== Escherichia coli oxyR DNA-binding transcriptional dual regulator OxyR [P0ACQ4] ==

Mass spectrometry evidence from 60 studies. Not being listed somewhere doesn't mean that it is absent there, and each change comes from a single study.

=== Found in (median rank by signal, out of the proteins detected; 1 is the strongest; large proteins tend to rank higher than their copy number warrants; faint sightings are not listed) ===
• cultured cells (Escherichia coli with Escherichia virus T7) | #580 of 2700 (1 study)
• cultured cells (Escherichia coli with Piromyces finnis) | #580 of 1600 (1 study)
• cultured cells | #790 of 1800 (50 studies, middle half 690 to 910)
• cultured cells (Escherichia coli with Escherichia phage hildybeyeler) | #1000 of 2400 (1 study)
• cultured cells (Escherichia coli with Eggerthella lenta) | #800 of 1300 (1 study)
• biofilm | #1000 of 2100 (2 studies, 960 to 1100)
• SNU-C5 cells (Homo sapiens with Escherichia coli) | #6300 of 9100 (1 study)

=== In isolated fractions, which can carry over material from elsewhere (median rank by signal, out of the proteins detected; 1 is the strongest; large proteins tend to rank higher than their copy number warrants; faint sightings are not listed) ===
• cultured cells, soluble high molecular weight fraction | #300 of 1800 (1 study)

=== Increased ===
• Escherichia coli K-12 cells; editing-deficient IleRS vs wild-type IleRS, both with clpB deletion and valine added: 1.6× (n=4)
• Escherichia coli K-12 cells; editing-deficient IleRS vs wild-type IleRS, both with clpB deletion and norvaline added: 1.5× (n=4)
• Escherichia coli K-12 cells; valine added vs no addition, editing-deficient IleRS with clpB deletion: 1.7× (n=4)
• Escherichia coli K-12 cells; norvaline added vs no addition, editing-deficient IleRS with clpB deletion: 1.6× (n=4)
• Escherichia coli K-12 cells; valine added vs no addition, editing-deficient IleRS: 1.6× (n=4)
• Escherichia coli W3110 Δrha cells carrying a rhamnose-inducible expression vector, grown in LB; periplasmic hGH production (Hbp signal peptide) vs empty vector: 2.5× (n=3)
• Escherichia coli W3110 Δrha cells carrying a rhamnose-inducible expression vector, grown in LB; periplasmic hGH production (OmpA signal peptide) vs empty vector: 2.4× (n=3)
• OOPS interphase (protein-RNA adducts) from UV-cross-linked Escherichia coli K-12 DH5α cells grown in M9LB medium; exponential phase vs lag phase: 1.3× (n=3)
• Escherichia coli ATCC 25922 grown to early stationary phase in Mueller-Hinton broth; nitroxoline-resistant mutant M7 vs wild type: 1.8× (n=4)
• engineered formatotrophic Escherichia coli K4 strains carrying the mevalonate pathway plasmid; evolved K4Me1 vs K4e parental strain, during mevalonate production: 2.8× (n=4)
• engineered formatotrophic Escherichia coli K4 strains carrying the mevalonate pathway plasmid; evolved K4Me2 vs K4e parental strain, during mevalonate production: 3.4× (n=4)
• human SNU-C5 colorectal cancer cells; EPEC-1 TirAA infection (2 h) vs uninfected: 20× (n=2)

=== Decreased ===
• Escherichia coli K-12 cells growing in LB; 90 min outgrowth vs stationary phase (0 min): 2.3× (n=2)
• Escherichia coli K-12 cultures; reduced CM-AMP1 (sub-lethal) vs untreated: 1.6× (n=5)

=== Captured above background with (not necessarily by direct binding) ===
• probe-labelled Escherichia coli K-12 cells, avidin pull-down; probe A-PM-P2 50 µM vs DMSO: 2.4× (n=4)
• anti-FLAG pull-downs from formaldehyde-crosslinked Escherichia coli MG1655 cultures; RpoC-3xFLAG pull-down vs no-FLAG control pull-down: 2× (n=3)
• pull-downs from Escherichia coli MG1655 lysate with immobilized DXPS-ABP 1 adducts; DXPS-ABP 1 adduct pull-down vs biotin control: 4.1× (n=3, technical repeats)